Caenorhabditis elegans daf-22 Non-specific lipid-transfer protein-like 2 [G5EDP2]

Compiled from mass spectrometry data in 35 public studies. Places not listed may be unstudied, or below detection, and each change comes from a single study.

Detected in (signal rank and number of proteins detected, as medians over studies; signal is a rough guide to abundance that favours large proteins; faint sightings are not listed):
larva [rank 350 of 3300 (1 study)]
dauer larva [rank 350 of 3100 (1 study)]
intestine [rank 290 of 2100 (1 study)]
young adult [rank 530 of 4900 (3 studies, 360 to 880)]
whole organism [rank 500 of 4100 (6 studies, 360 to 1200)]
L4 larva [rank 500 of 3800 (2 studies, 410 to 590)]
whole body [rank 570 of 4700 (11 studies, middle half 400 to 660)]
whole animal [rank 640 of 4700 (4 studies, 610 to 660)]
whole worm [rank 410 of 1400 (1 study)]
whole body (Caenorhabditis elegans with Salmonella enterica) [rank 200 of 320 (1 study)]
gravid adult [rank 660 of 3400 (1 study)]
gonad [rank 710 of 2500 (1 study)]
adult worm [rank 840 of 2100 (1 study)]
embryo [rank 1100 of 1900 (1 study)]

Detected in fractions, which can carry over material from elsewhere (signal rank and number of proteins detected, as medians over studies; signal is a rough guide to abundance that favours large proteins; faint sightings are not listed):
L4 larva, mitochondria [rank 200 of 5900 (1 study)]
whole animal, polysomes [rank 260 of 2900 (1 study)]
whole-animal lysate, insoluble fraction [rank 290 of 2700 (1 study)]
whole animal, insoluble fraction [rank 400 of 3900 (1 study)]
whole-animal lysate, soluble fraction [rank 450 of 4000 (1 study)]
larva, soluble fraction [rank 220 of 790 (1 study)]

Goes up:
mobility class C vs mobility class B — single whole aged Caenorhabditis elegans worms — 1.9× (n=10)

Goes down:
day 6 vs day 0, wild type — insoluble protein aggregates from Caenorhabditis elegans — 2.1× (n=3)
day 5 vs day 1 of adulthood, wild type — whole adult C. elegans worms — 2.2× (n=4)
day 15 vs day 1 of adulthood, wild type — whole adult C. elegans worms — 1.8× (n=4)
adult day 12 vs adult day 2, both control RNAi — whole adult Caenorhabditis elegans worms fed E. coli HT115 — 1.9× (n=5)
200 µg/mL silica nanoparticles vs water mock control — whole 4-day-old adult Caenorhabditis elegans EG1285 unc-47p::GFP GABAergic reporter worms — 1.6× (n=6)

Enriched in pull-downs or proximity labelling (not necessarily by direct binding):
TurboID::PRG-1 pull-down vs TurboID::PIE-1 3'UTR control — TurboID proximity-labelling pull-downs from adult Caenorhabditis elegans — 3.2× (n=3)
TurboID::NPP-14 pull-down vs TurboID::PIE-1 3'UTR control — TurboID proximity-labelling pull-downs from adult Caenorhabditis elegans — 6.6× (n=3)

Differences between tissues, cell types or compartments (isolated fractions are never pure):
gonad vs intestine, single-worm tissue — Caenorhabditis elegans — 5.1× lower (n=6)
gonad vs intestine, tissue pooled from five worms — Caenorhabditis elegans — 8.6× lower (n=4)
gonad vs intestine — Caenorhabditis elegans — 21× lower (n=3)